== Plasmodium berghei PBANKA_0929900 (heat shock protein 90, putative) ==

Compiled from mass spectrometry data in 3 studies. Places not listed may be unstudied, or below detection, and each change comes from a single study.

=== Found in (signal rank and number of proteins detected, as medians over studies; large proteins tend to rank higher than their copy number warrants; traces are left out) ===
schizonts — rank 56 of 1800 (1 study)
zygotes — rank 190 of 1200 (1 study)
salivary gland (Anopheles gambiae with Plasmodium berghei) — rank 2000 of 3000 (1 study)

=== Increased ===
salivary glands of adult female Anopheles gambiae mosquitoes | Plasmodium berghei infection vs uninfected | quantified only in P. berghei infected (n=3)
saponin-treated schizonts purified from infected mice, Plasmodium berghei ANKA | gexp15 knockout vs parental wild type | 1.5x (n=4)